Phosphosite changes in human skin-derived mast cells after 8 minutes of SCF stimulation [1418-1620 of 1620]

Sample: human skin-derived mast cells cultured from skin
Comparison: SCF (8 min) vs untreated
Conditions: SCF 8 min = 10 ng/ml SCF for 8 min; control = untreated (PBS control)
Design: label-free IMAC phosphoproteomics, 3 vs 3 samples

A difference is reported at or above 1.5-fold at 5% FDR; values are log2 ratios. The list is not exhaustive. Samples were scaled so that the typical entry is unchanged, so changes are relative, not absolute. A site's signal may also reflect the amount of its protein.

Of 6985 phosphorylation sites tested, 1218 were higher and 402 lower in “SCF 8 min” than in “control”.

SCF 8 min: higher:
MKI67 S374 [P46013]; +1.1, 2/2 agree
IRS2 S620 [Q9Y4H2]; +1.1, 3/3 agree
BIN2 S422 [A0A0A0MT10]; +1.1, 3/3 agree
ANKRD27 T1023 [Q96NW4]; +1.1, 3/3 agree
SMCR8 S417 [Q8TEV9]; +1.1, 3/3 agree
AHNAK S5400 [Q09666]; +1.1, 3/3 agree
ARL3 S5 [P36405]; +1.1, 3/3 agree
RPRD2 S485 [Q5VT52]; +1.0, 3/3 agree
PAK1 S144 [Q13153]; +1.0, 3/3 agree
ZNF516 S116 [Q92618]; +1.0, 3/3 agree
ZEB2 S647 [O60315]; +1.0, 3/3 agree
TNIK S720 [Q9UKE5]; +1.0, 3/3 agree
ZFC3H1 S352 [O60293]; +1.0, 3/3 agree
NFIC S323 [P08651]; +1.0, 3/3 agree
RAPGEF6 S230 [Q8TEU7]; +1.0, 3/3 agree
KMT2D S654 [O14686]; +1.0, 2/2 agree
BCL9L T957 [Q86UU0]; +1.0, 3/3 agree
ABCC4 S668 [O15439]; +1.0, 3/3 agree
AHNAK S5641 [Q09666]; +1.0, 3/3 agree
HERC1 S2720 [Q15751]; +1.0, 3/3 agree
SLC4A2 S243 [P04920]; +1.0, 3/3 agree
HCFC1 S1507 [P51610]; +1.0, 3/3 agree
RASAL3 S841 [Q86YV0]; +1.0, 3/3 agree
PPP3CB S471 [P16298]; +1.0, 3/3 agree
PALM2AKAP2 S624 [Q9Y2D5]; +1.0, 3/3 agree
FUNDC2 S151 [Q9BWH2]; +1.0, 3/3 agree
PNPO S241 [Q9NVS9]; +1.0, 3/3 agree
CARMIL1 S968 [Q5VZK9]; +1.0, 3/3 agree
ARHGAP30 S996 [Q7Z6I6]; +1.0, 3/3 agree
KIT Y936 [P10721]; +1.0, 3/3 agree
TMX1 S270 [Q9H3N1]; +1.0, 3/3 agree
HIRIP3 S370 [Q9BW71]; +1.0, 3/3 agree
ZFYVE26 S1764 [Q68DK2]; +1.0, 3/3 agree
MKI67 S2344 [P46013]; +1.0, 3/3 agree
DOCK5 S1802 [Q9H7D0]; +1.0, 3/3 agree
VDAC1 S104 [P21796]; +1.0, 3/3 agree
RNF34 S254 [Q969K3]; +1.0, 3/3 agree
JADE1 S743 [Q6IE81]; +1.0, 2/2 agree
TRAF4 S426 [Q9BUZ4]; +1.0, 3/3 agree
LAX1 S118 [Q8IWV1]; +1.0, 3/3 agree
TBC1D4 S569 [O60343]; +1.0, 2/2 agree
MAP4K5 S433 [Q9Y4K4]; +1.0, 3/3 agree
MAP3K2 S331 [Q9Y2U5]; +1.0, 3/3 agree
ZNF592 S334 [Q92610]; +1.0, 3/3 agree
PDCD4 S76 [Q53EL6]; +1.0, 3/3 agree
NUMA1 T2000 [Q14980]; +1.0, 3/3 agree
CASS4 S305 [Q9NQ75]; +1.0, 3/3 agree
RBL2 S1068 [Q08999]; +1.0, 3/3 agree
PGRMC1 S57 [O00264]; +1.0, 3/3 agree
SIGLEC7 S441 [Q9Y286]; +1.0, 3/3 agree
PHF2 S681 [O75151]; +1.0, 3/3 agree
CCNYL1/CCNY S88 [Q8N7R7]; +1.0, 2/2 agree
NDRG2 T330 [Q9UN36]; +1.0, 3/3 agree
PGAM1 S118 [P18669]; +1.0, 3/3 agree
ANKRD11 S1792 [Q6UB99]; +1.0, 3/3 agree
BCL9L S25 [Q86UU0]; +1.0, 3/3 agree
ATF2 S112 [P15336]; +1.0, 3/3 agree
SCAF4 S154 [O95104]; +0.9, 3/3 agree
EEF2K S18 [O00418]; +0.9, 3/3 agree
DNM1L S616 [O00429]; +0.9, 3/3 agree
RASSF5 S260 [Q8WWW0]; +0.9, 3/3 agree
INCENP S263 [Q9NQS7]; +0.9, 2/2 agree
NOL4L S400 [Q96MY1]; +0.9, 3/3 agree
DAG1 T790 [Q14118]; +0.9, 3/3 agree
DAPK2 S299 [Q9UIK4]; +0.9, 3/3 agree
DOCK7 S1306 [Q96N67]; +0.9, 3/3 agree
CFL2 S24 and/or T25 [Q9Y281]; +0.9, 3/3 agree
PCYT1A S347 [P49585]; +0.9, 3/3 agree
SRRM2 S2382 [Q9UQ35]; +0.9, 3/3 agree
CASS4 S165 [Q9NQ75]; +0.9, 3/3 agree
NSUN5 S327 [Q96P11]; +0.9, 3/3 agree
EIF2AK4 T667 [Q9P2K8]; +0.9, 3/3 agree
RABGAP1L S119 [A0A0C4DG54]; +0.9, 3/3 agree
F2RL3 S382 [Q96RI0]; +0.9, 3/3 agree
SYMPK S494 [Q92797]; +0.9, 3/3 agree
SENP3 S212 [Q9H4L4]; +0.9, 3/3 agree
NSF S207 [P46459]; +0.9, 3/3 agree
SLC44A1 S652 [Q8WWI5]; +0.9, 3/3 agree
ACD S349 [Q96AP0]; +0.9, 3/3 agree
MAP4K5 S335 [Q9Y4K4]; +0.9, 3/3 agree
VIM S42 [P08670]; +0.9, 3/3 agree
TAOK3 S324 [Q9H2K8]; +0.9, 3/3 agree
FCHO2 T453 [Q0JRZ9]; +0.9, 3/3 agree
TPD52L2 S12 [O43399]; +0.9, 3/3 agree
SIPA1L1 S1549 [O43166]; +0.9, 2/2 agree
DNPH1 S169 [O43598]; +0.9, 3/3 agree
ITPRID2 S1161 [P28290]; +0.9, 3/3 agree
C2CD5 S260 [Q86YS7]; +0.9, 3/3 agree
CBLB S700 [H0Y3L9]; +0.9, 3/3 agree
USP5 S783 [P45974]; +0.9, 3/3 agree
RB1CC1 S222 [Q8TDY2]; +0.9, 3/3 agree
SRSF5 S253 [Q13243]; +0.9, 3/3 agree
ZRANB2 S120 [O95218]; +0.9, 3/3 agree
AHNAK2 S851 [Q8IVF2]; +0.9, 3/3 agree
PHF8 S880 [Q9UPP1]; +0.9, 3/3 agree
EPB41L1 S437 [Q9H4G0]; +0.9, 3/3 agree
YTHDC1 S308 [Q96MU7]; +0.9, 3/3 agree
YWHAE S210 [P62258]; +0.9, 3/3 agree
AHNAK2 S1172 [Q8IVF2]; +0.9, 3/3 agree
NHSL3 S409 [Q9P206]; +0.9, 2/2 agree
TUBA3C/TUBA1B/TUBA4A/… S158 [P0DPH7]; +0.9, 3/3 agree
RAP1GAP2 S613 [Q684P5]; +0.9, 3/3 agree
RPS6KA3/RPS6KA1 S227 [P51812]; +0.9, 3/3 agree
NFATC3 S1063 [Q12968]; +0.9, 3/3 agree
COBLL1 S947 [Q53SF7]; +0.9, 3/3 agree
SEC16A S1939 [O15027]; +0.9, 3/3 agree
PLPP6 S70 [Q8IY26]; +0.9, 3/3 agree
BIN2 S437 [A0A0A0MT10]; +0.9, 3/3 agree
PLEC S4386 [Q15149]; +0.9, 2/2 agree
SPATA2L S317 [Q8IUW3]; +0.9, 3/3 agree
ARHGAP4 S930 [P98171]; +0.9, 2/2 agree
ARHGEF1 S863 [Q92888]; +0.9, 3/3 agree
CDCA5 S209 [Q96FF9]; +0.9, 3/3 agree
PSMA5 S16 [P28066]; +0.9, 3/3 agree
PQLC1 S110 [K7ERV4]; +0.9, 3/3 agree
RAB44 S131 [Q7Z6P3]; +0.9, 3/3 agree
KMT2B S821 [Q9UMN6]; +0.9, 3/3 agree
PI4KA S257 [P42356]; +0.9, 3/3 agree
TBC1D4 S588 [O60343]; +0.9, 3/3 agree
NCBP3 S25 [Q53F19]; +0.9, 3/3 agree
CCDC6 S240 [Q16204]; +0.8, 3/3 agree
LAT2 S167 [Q9GZY6]; +0.8, 3/3 agree
RING1 S38 [Q06587]; +0.8, 3/3 agree
LARP4B S498 [Q92615]; +0.8, 3/3 agree
MGA S924 [Q8IWI9]; +0.8, 3/3 agree
REM1 S18 [O75628]; +0.8, 3/3 agree
BIN2 S245 [A0A0A0MT10]; +0.8, 3/3 agree
KANSL3 S773 [Q9P2N6]; +0.8, 3/3 agree
BAZ2A S1397 [Q9UIF9]; +0.8, 3/3 agree
ACSL4 S674 [O60488]; +0.8, 3/3 agree
XRCC1 S266 [P18887]; +0.8, 3/3 agree
AHNAK S5530 [Q09666]; +0.8, 3/3 agree
SLC4A1AP S28 [Q9BWU0]; +0.8, 3/3 agree
IL4R S664 [P24394]; +0.8, 3/3 agree
PANK2 S189 [Q9BZ23]; +0.8, 3/3 agree
TAL1 S122 [P17542]; +0.8, 3/3 agree
HBP1 S380 [O60381]; +0.8, 3/3 agree
RHEX S49 [Q6ZWK4]; +0.8, 3/3 agree
PTK2B S375 [Q14289]; +0.8, 3/3 agree
GAB3 S371 [Q8WWW8]; +0.8, 3/3 agree
PLEKHG3 S827 [A1L390]; +0.8, 3/3 agree
SEPTIN9 S30 [Q9UHD8]; +0.8, 3/3 agree
SERINC1 S361 [Q9NRX5]; +0.8, 3/3 agree
PDLIM5 S313 [Q96HC4]; +0.8, 3/3 agree
RPTOR S863 [Q8N122]; +0.8, 3/3 agree
CHAMP1 S427 [Q96JM3]; +0.8, 3/3 agree
RPS6KA5 S628 [O75582]; +0.8, 3/3 agree
RBM27 T447 [Q9P2N5]; +0.8, 3/3 agree
RRAS2 S186 [P62070]; +0.8, 3/3 agree
LMNB1 S23 [P20700]; +0.8, 3/3 agree
FLNB S2107 [O75369]; +0.8, 3/3 agree
INPPL1 S132 [O15357]; +0.8, 3/3 agree
PSPC1 S477 [Q8WXF1]; +0.8, 3/3 agree
PKN2 S583 [Q16513]; +0.8, 3/3 agree
NCOA3 S694 [Q9Y6Q9]; +0.8, 3/3 agree
LRCH1 T568 [Q9Y2L9]; +0.7, 3/3 agree
LYST S2264 [Q99698]; +0.7, 3/3 agree
KIT S746 [P10721]; +0.7, 3/3 agree
CAPG T212 [P40121]; +0.7, 3/3 agree
COBLL1 S1070 [Q53SF7]; +0.7, 3/3 agree
PLEC S4389 [Q15149]; +0.7, 3/3 agree
NUMA1 S271 [Q14980]; +0.7, 3/3 agree
ZC3HAV1 T273 [Q7Z2W4]; +0.7, 3/3 agree
SNX17 S440 [Q15036]; +0.7, 2/2 agree
PRRC2C S2013 [Q9Y520]; +0.7, 3/3 agree
WIPF1 S340 [O43516]; +0.7, 3/3 agree
ATXN2L S449 [Q8WWM7]; +0.7, 3/3 agree
CHAMP1 S436 [Q96JM3]; +0.7, 3/3 agree
ZC3HAV1 S275 [Q7Z2W4]; +0.7, 3/3 agree
TCEA1 S100 [A0A1W2PPZ5]; +0.7, 3/3 agree
DIDO1 S1456 [Q9BTC0]; +0.7, 3/3 agree
SUGP2 S773 [Q8IX01]; +0.7, 3/3 agree
PACS2 S416 [Q86VP3]; +0.7, 3/3 agree
SRSF5 S231 and/or S233 [Q13243]; +0.7, 3/3 agree
UBA1 S46 [P22314]; +0.7, 3/3 agree
COASY S178 [Q13057]; +0.7, 3/3 agree
PI4K2A S51 [Q9BTU6]; +0.7, 3/3 agree
NOP2 S732 [P46087]; +0.7, 3/3 agree
CCDC82 S220 [Q8N4S0]; +0.7, 3/3 agree
EFNB1 S281 [P98172]; +0.7, 3/3 agree
AFMID S46 [Q63HM1]; +0.7, 3/3 agree
ARHGAP30 S240 [Q7Z6I6]; +0.7, 3/3 agree
RAB44 S509 [Q7Z6P3]; +0.7, 3/3 agree
RAB44 S339 [Q7Z6P3]; +0.7, 3/3 agree
IWS1 S289 [Q96ST2]; +0.7, 3/3 agree
ZNF687 S1007 [Q8N1G0]; +0.7, 3/3 agree
CTTN T401 [Q14247]; +0.7, 3/3 agree
STXBP5 S902 [Q5T5C0]; +0.6, 3/3 agree
PIK3C2B S155 [O00750]; +0.6, 3/3 agree
AHNAK S3360 [Q09666]; +0.6, 3/3 agree
SAMD14 S179 [Q8IZD0]; +0.6, 3/3 agree
EPB41L1 S678 [Q9H4G0]; +0.6, 3/3 agree
PABPN1 S19 [Q86U42]; +0.6, 3/3 agree
ARHGAP45 S578 [Q92619]; +0.6, 3/3 agree
MAP2 T1656 [P11137]; +0.6, 3/3 agree
IQGAP2 S396 [Q13576]; +0.6, 3/3 agree
HNRNPA1 S4 [P09651]; +0.6, 3/3 agree
PI4KA S260 [P42356]; +0.6, 3/3 agree
TMEM233 S2 [B4DJY2]; +0.6, 3/3 agree
WAPL S226 [Q7Z5K2]; +0.6, 3/3 agree
SPN S336 [P16150]; +0.6, 3/3 agree
TRIO S1724 [O75962]; +0.6, 3/3 agree
PPM1H S118 [Q9ULR3]; +0.6, 3/3 agree